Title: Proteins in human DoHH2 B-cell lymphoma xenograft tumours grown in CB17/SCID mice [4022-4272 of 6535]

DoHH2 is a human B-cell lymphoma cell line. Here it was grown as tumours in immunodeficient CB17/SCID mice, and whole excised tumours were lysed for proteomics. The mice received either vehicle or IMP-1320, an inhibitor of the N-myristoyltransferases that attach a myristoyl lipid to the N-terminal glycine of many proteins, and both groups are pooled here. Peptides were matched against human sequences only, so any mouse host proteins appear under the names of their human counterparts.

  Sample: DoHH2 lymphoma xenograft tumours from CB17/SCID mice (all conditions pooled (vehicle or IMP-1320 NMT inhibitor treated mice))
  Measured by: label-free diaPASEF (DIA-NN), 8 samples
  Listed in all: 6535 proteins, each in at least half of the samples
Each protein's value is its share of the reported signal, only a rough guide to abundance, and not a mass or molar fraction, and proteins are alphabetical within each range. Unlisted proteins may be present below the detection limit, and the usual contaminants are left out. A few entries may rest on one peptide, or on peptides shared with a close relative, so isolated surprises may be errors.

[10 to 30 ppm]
Acyl-coenzyme A thioesterase 1 (ACOT1/ACOT2/ACOT6); Lysophosphatidic acid phosphatase type 6 (ACP6); Fatty acid CoA ligase Acsl3 (ACSL3); Long-chain-fatty-acid--CoA ligase 4 (ACSL4); 5-aminolevulinate synthase, non-specific, mitochondrial (ALAS1); Ankyrin repeat and LEM domain-containing protein 2 (ANKLE2); Aminopeptidase N (ANPEP); Rho GTPase-activating protein 18 (ARHGAP18); Rho GTPase-activating protein 19 (ARHGAP19); Rho GTPase-activating protein 27 (ARHGAP27); ADP-ribosylation factor-like protein 11 (ARL11); PRA1 family protein 3 (ARL6IP5); Activating signal cointegrator 1 complex subunit 1 (ASCC1); Activating signal cointegrator 1 complex subunit 3 (ASCC3); Cyclic AMP-dependent transcription factor ATF-7 (ATF7); Autophagy-related protein 13 (ATG13); Autophagy-related protein 16-1 (ATG16L1); Autophagy protein 5 (ATG5); ATP synthase mitochondrial F1 complex assembly factor 1 (ATPAF1); Queuosine-tRNA galactosyltransferase (B3GNTL1); BAG family molecular chaperone regulator 4 (BAG4); Dual E2 ubiquitin-conjugating enzyme/E3 ubiquitin-protein ligase BIRC6 (BIRC6); Vesicle transport protein SEC20 (BNIP1).
Serine/threonine-protein kinase B-raf (BRAF); Breast cancer type 1 susceptibility protein (BRCA1); Uncharacterized protein C3orf38 (C3orf38); Carbonic anhydrase 5B, mitochondrial (CA5B); Calcium/calmodulin-dependent protein kinase kinase 2 (CAMKK2); Caspase recruitment domain-containing protein 8 (CARD8); Caveolae-associated protein 2 (CAVIN2); E3 ubiquitin-protein ligase CBL-B (CBLB); Coiled-coil domain-containing protein 102A (CCDC102A); Coiled-coil domain-containing protein 134 (CCDC134); Coiled-coil domain-containing protein 174 (CCDC174); PAT complex subunit CCDC47 (CCDC47); Cyclin-H (CCNH); B-cell receptor CD22 (CD22); Cell division control protein 45 homolog (CDC45); Borealin (CDCA8); Cyclin-dependent kinase 2-associated protein 1 (CDK2AP1/CDK2AP2); Complement factor I (CFI); Chromatin assembly factor 1 subunit A (CHAF1A); Mitochondrial intermembrane space import and assembly protein 40 (CHCHD4); Chromosome transmission fidelity protein 8 homolog (CHTF8); Cytoskeleton-associated protein 2 (CKAP2); Claspin (CLSPN).
Protein CMSS1 (CMSS1); COMM domain-containing protein 10 (COMMD10); COMM domain-containing protein 8 (COMMD8); Ubiquinone biosynthesis monooxygenase COQ6, mitochondrial (COQ6); Heme A synthase COX15 (COX15); Cartilage-associated protein (CRTAP); Carboxy-terminal domain RNA polymerase II polypeptide A small phosphatase 1 (CTDSP1); Beta-catenin-interacting protein 1 (CTNNBIP1); Dual adapter for phosphotyrosine and 3-phosphotyrosine and 3-phosphoinositide (DAPP1); C-myc promoter-binding protein (DENND4A); Microprocessor complex subunit DGCR8 (DGCR8); DIS3-like exonuclease 1 (DIS3L); Disks large homolog 3 (DLG3); DNA methyltransferase 1-associated protein 1 (DMAP1); DnaJ homolog subfamily C member 11 (DNAJC11); Deoxynucleotidyltransferase terminal-interacting protein 1 (DNTTIP1); Dihydropyrimidine dehydrogenase [NADP(+)] (DPYD); Sister chromatid cohesion protein DCC1 (DSCC1); D-aminoacyl-tRNA deacylase 1 (DTD1); tRNA-dihydrouridine(16/17) synthase [NAD(P)(+)]-like (DUS1L); Evolutionarily conserved signaling intermediate in Toll pathway, mitochondrial (ECSIT); Eukaryotic elongation factor 2 kinase (EEF2K); Translation initiation factor eIF2B subunit delta (EIF2B4).
Eukaryotic translation initiation factor 4E-binding protein 1 (EIF4EBP1); Engulfment and cell motility protein 2 (ELMO2); BRCA2-interacting transcriptional repressor EMSY (EMSY); General transcription and DNA repair factor IIH helicase subunit XPD (ERCC2); DNA repair endonuclease XPF (ERCC4); Endoplasmic reticulum-Golgi intermediate compartment protein 1 (ERGIC1); Oxaloacetate tautomerase FAHD2B, mitochondrial (FAHD2B); Protein FAM204A (FAM204A); Protein FAM32A (FAM32A); F-box only protein 7 (FBXO7); Adrenodoxin, mitochondrial (FDX1); FYVE, RhoGEF and PH domain-containing protein 3 (FGD3); Formin-like protein 1 (FMNL1); Fibromodulin (FMOD); Glutamine--fructose-6-phosphate aminotransferase [isomerizing] 2 (GFPT2); GRB10-interacting GYF protein 1 (GIGYF1); G kinase-anchoring protein 1 (GKAP1); EKC/KEOPS complex subunit GON7 (GON7); 3'-5' exoribonuclease HELZ2 (HELZ2); Heparan sulfate 2-O-sulfotransferase 1 (HS2ST1); Hematopoietic SH2 domain-containing protein (HSH2D); Protein HTATIP2 (HTATIP2); Inositol hexakisphosphate kinase 1 (IP6K1).
Ras GTPase-activating-like protein IQGAP2 (IQGAP2); Interferon regulatory factor 2 (IRF2); Interferon regulatory factor 2-binding protein 1 (IRF2BP1); Integrin alpha-4 (ITGA4); Probable JmjC domain-containing histone demethylation protein 2C (JMJD1C); Kinesin-like protein KIF23 (KIF23); Kelch domain-containing protein 2 (KLHDC2); tRNA wybutosine-synthesizing protein 4 (LCMT2); LIM domain-binding protein 1 (LDB1/LDB2); RNA polymerase-associated protein LEO1 (LEO1); Hormone-sensitive lipase (LIPE); Octanoyl-[acyl-carrier-protein]:protein N-octanoyltransferase LIPT2, mitochondrial (LIPT2); Leucine zipper protein 1 (LUZP1); MAD2L1-binding protein (MAD2L1BP); Repressor of RNA polymerase III transcription MAF1 homolog (MAF1); Protein max (MAX); Myoglobin (MB); MTOR-associated protein MEAK7 (MEAK7); Mediator of RNA polymerase II transcription subunit 10 (MED10); Mediator of RNA polymerase II transcription subunit 21 (MED21); Mediator of RNA polymerase II transcription subunit 22 (MED22); Mediator of RNA polymerase II transcription subunit 4 (MED4); Maternal embryonic leucine zipper kinase (MELK).
Vacuolar fusion protein MON1 homolog A (MON1A); Large ribosomal subunit protein mL42 (MRPL42); Small ribosomal subunit protein bS18m (MRPS18C); Large ribosomal subunit protein mL65 (MRPS30); Myocardin-related transcription factor A (MRTFA); ATP synthase F(0) complex subunit 8 (MT-ATP8); NADH-ubiquinone oxidoreductase chain 4 (MT-ND4); Translation initiation factor IF-3, mitochondrial (MTIF3); Mitochondrial transcription rescue factor 1 (MTRES1); Major vault protein (MVP); Myeloid-associated differentiation marker (MYADM); NEDD4-binding protein 1 (N4BP1); Condensin-2 complex subunit H2 (NCAPH2); Nuclear receptor coactivator 2 (NCOA2); Nicastrin (NCSTN); NADH dehydrogenase [ubiquinone] 1 alpha subcomplex subunit 11 (NDUFA11); NADH dehydrogenase [ubiquinone] 1 alpha subcomplex subunit 3 (NDUFA3); NADH dehydrogenase [ubiquinone] 1 alpha subcomplex subunit 6 (NDUFA6); NADH dehydrogenase [ubiquinone] 1 alpha subcomplex assembly factor 2 (NDUFAF2); NADH dehydrogenase [ubiquinone] 1 alpha subcomplex assembly factor 4 (NDUFAF4); NADH dehydrogenase [ubiquinone] 1 beta subcomplex subunit 3 (NDUFB3); Adaptin ear-binding coat-associated protein 1 (NECAP1); Merlin (NF2).
Nuclear factor of activated T-cells, cytoplasmic 3 (NFATC3); 60S ribosome subunit biogenesis protein NIP7 homolog (NIP7); Nitric oxide-associated protein 1 (NOA1); BOS complex subunit NOMO1 (NOMO1/NOMO3/NOMO2); Nucleolar protein 14 (NOP14); Sterol-4-alpha-carboxylate 3-dehydrogenase, decarboxylating (NSDHL); Protein OS-9 (OS9); OTU domain-containing protein 5 (OTUD5); PABIR family member 2 (PABIR2); p21-activated protein kinase-interacting protein 1 (PAK1IP1); PAN2-PAN3 deadenylation complex catalytic subunit PAN2 (PAN2); PAN2-PAN3 deadenylation complex subunit PAN3 (PAN3); Protein polybromo-1 (PBRM1); Pterin-4-alpha-carbinolamine dehydratase (PCBD1); Programmed cell death protein 2 (PDCD2); Peptide deformylase, mitochondrial (PDF); PDZ and LIM domain protein 2 (PDLIM2); Peroxisomal membrane protein 11B (PEX11B); 6-phosphofructo-2-kinase/fructose-2,6-bisphosphatase 3 (PFKFB3/PFKFB1/PFKFB4/…); PHD finger protein 10 (PHF10); Progesterone-induced-blocking factor 1 (PIBF1); GPI-anchor transamidase component PIGU (PIGU); Phosphatidylinositol 4-phosphate 3-kinase C2 domain-containing subunit beta (PIK3C2B).
Polyamine-modulated factor 1 (PMF1); DNA polymerase epsilon catalytic subunit A (POLE); DNA-directed DNA/RNA polymerase mu (POLM); DNA-directed RNA polymerase III subunit RPC1 (POLR3A); DNA-directed RNA polymerase III subunit RPC6 (POLR3F); DNA-directed RNA polymerase III subunit RPC10 (POLR3K); Liprin-beta-2 (PPFIBP2); Inositol hexakisphosphate and diphosphoinositol-pentakisphosphate kinase 1 (PPIP5K1); Protoporphyrinogen oxidase (PPOX); E3 ubiquitin-protein ligase PPP1R11 (PPP1R11); Protein phosphatase 1 regulatory subunit 12C (PPP1R12C); Serine/threonine-protein phosphatase 2A 55 kDa regulatory subunit B delta isoform (PPP2R2D); PRA1 family protein 2 (PRAF2); 5'-AMP-activated protein kinase subunit beta-1 (PRKAB1); Protein arginine N-methyltransferase 9 (PRMT9); Protein prenyltransferase alpha subunit repeat-containing protein 1 (PTAR1); Ras-related protein Rab-33A (RAB33A/RAB33B); Rab-like protein 3 (RABL3); Rac GTPase-activating protein 1 (RACGAP1); RAD51-associated protein 1 (RAD51AP1); Ras-related protein Ral-B (RALB); Ras-related protein Rap-2b (RAP2B); RNA-binding protein 34 (RBM34).
Mitochondrial Rho GTPase 2 (RHOT2); E3 ubiquitin-protein ligase RNF113A (RNF113A); E3 ubiquitin-protein ligase RNF31 (RNF31); Ribonuclease P protein subunit p40 (RPP40); Regulation of nuclear pre-mRNA domain-containing protein 1A (RPRD1A); Ribosomal protein S6 kinase alpha-5 (RPS6KA5); Lysine-specific demethylase RSBN1L (RSBN1L); Serine/Arginine-related protein 53 (RSRC1); Saccharopine dehydrogenase-like oxidoreductase (SCCPDH); SH3 domain-binding glutamic acid-rich protein (SH3BGR); Histone RNA hairpin-binding protein (SLBP); Solute carrier family 2, facilitated glucose transporter member 5 (SLC2A5); SLC35A4 upstream open reading frame protein (SLC35A4); Snurportin-1 (SNUPN); Sorting nexin-11 (SNX11); Sorbin and SH3 domain-containing protein 1 (SORBS1); Transcription factor Sp2 (SP2); Signal recognition particle 19 kDa protein (SRP19); Stabilin-1 (STAB1); AMSH-like protease (STAMBPL1); Double-stranded RNA-binding protein Staufen homolog 2 (STAU2); Serine/threonine-protein kinase 3 (STK3); Striatin-interacting protein 1 (STRIP1).
Syntaxin-10 (STX10); Syntaxin-17 (STX17); Transcription initiation factor TFIID subunit 5 (TAF5); Carabin (TBC1D10C); F-box-like/WD repeat-containing protein TBL1X (TBL1X); Transcription elongation factor A N-terminal and central domain-containing protein 2 (TCEANC2); Testis-expressed protein 264 (TEX264); Dimethyladenosine transferase 1, mitochondrial (TFB1M); Transforming growth factor beta-1 proprotein (TGFB1); TLE family member 5 (TLE5); Transmembrane emp24 domain-containing protein 5 (TMED5); Thioredoxin-related transmembrane protein 2 (TMX2); Protein disulfide-isomerase TMX3 (TMX3); DNA topoisomerase 3-beta-1 (TOP3B); Tumor necrosis factor receptor type 1-associated DEATH domain protein (TRADD); TRAF-type zinc finger domain-containing protein 1 (TRAFD1); Trafficking protein particle complex subunit 12 (TRAPPC12); Trafficking protein particle complex subunit 6B (TRAPPC6B); E3 ubiquitin-protein ligase TRIM32 (TRIM32); E3 ubiquitin-protein ligase TRIM56 (TRIM56); tRNA (adenine(58)-N(1))-methyltransferase, mitochondrial (TRMT61B); tRNA selenocysteine 1-associated protein 1 (TRNAU1AP); Transformation/transcription domain-associated protein (TRRAP).
Tubulin--tyrosine ligase (TTL); Tubulin beta-2B chain (TUBB2B); Uracil phosphoribosyltransferase homolog (UPRT); Unconventional prefoldin RPB5 interactor 1 (URI1); U3 small nucleolar RNA-associated protein 4 homolog (UTP4); UV radiation resistance-associated gene protein (UVRAG); Vesicle-associated membrane protein 3 (VAMP3); Transcription cofactor vestigial-like protein 4 (VGLL4); von Hippel-Lindau disease tumor suppressor (VHL); Vacuolar protein sorting-associated protein 11 homolog (VPS11); WASH complex subunit 3 (WASHC3); WD repeat- and FYVE domain-containing protein 4 (WDFY4); tRNA (34-2'-O)-methyltransferase regulator WDR6 (WDR6); WD repeat-containing protein 62 (WDR62); Exportin-7 (XPO7); Y-box-binding protein 3 (YBX3); Zinc finger MYM-type protein 3 (ZMYM3); MYND-type zinc finger-containing chromatin reader ZMYND8 (ZMYND8); Zinc finger protein 217 (ZNF217); Zinc finger protein 330 (ZNF330); Zinc finger HIT domain-containing protein 1 (ZNHIT1).